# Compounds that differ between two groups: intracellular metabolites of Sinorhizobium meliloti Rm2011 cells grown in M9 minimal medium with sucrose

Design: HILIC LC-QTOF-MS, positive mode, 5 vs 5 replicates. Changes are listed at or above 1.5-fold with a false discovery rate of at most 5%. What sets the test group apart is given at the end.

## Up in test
Hypoxanthine | 6.1×, 5/5 agree
Guanine | 4.4×, 5/5 agree
Leucine | 2.7×, 5/5 agree
Glutathione | 2.6×, 5/5 agree
N-Acetyldiaminobutyrate | 2.5×, 5/5 agree
2'-Deoxyadenosine | 2.2×, 5/5 agree
Adenosine | 2.2×, 5/5 agree
Lysine | 2.1×, 5/5 agree
PC 35:0 | 1.6×, 5/5 agree
Tyrosine | 1.6×, 5/5 agree
PC 35:2 | 1.6×, 5/5 agree

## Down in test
Pantothenic acid | 4.6×, 5/5 agree
PE 36:3 | 2.1×, 5/5 agree
PE 34:2 | 1.8×, 5/5 agree
N-Acetylglutamic acid | 1.7×, 5/5 agree
PE 36:5 | 1.7×, 5/5 agree
UDP-N-acetylglucosamine | 1.6×, 5/5 agree

The comparison: pSymA and pSymB double deletion vs wild type. Sinorhizobium meliloti normally carries the pSymA megaplasmid and pSymB chromid in addition to its chromosome; together these two replicons make up about 45% of the genome. The double-deletion strain lacks both and relies on a chromosomal copy of two essential pSymB genes, a tRNA-Arg and the engA operon. It was compared with wild-type Rm2011 grown in M9 minimal medium with sucrose. Cells were sampled at five densities across the growth curve and analysed by HILIC mass spectrometry in positive mode.

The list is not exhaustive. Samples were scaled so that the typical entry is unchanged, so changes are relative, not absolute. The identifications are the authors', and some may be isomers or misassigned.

The purine bases hypoxanthine and guanine, together with adenosine and 2'-deoxyadenosine, are all higher. Glutathione and N-acetyldiaminobutyrate are also raised. Pantothenic acid falls 4.6-fold, the largest decrease. The five samples per strain are growth-curve time points, not replicate cultures at one phase.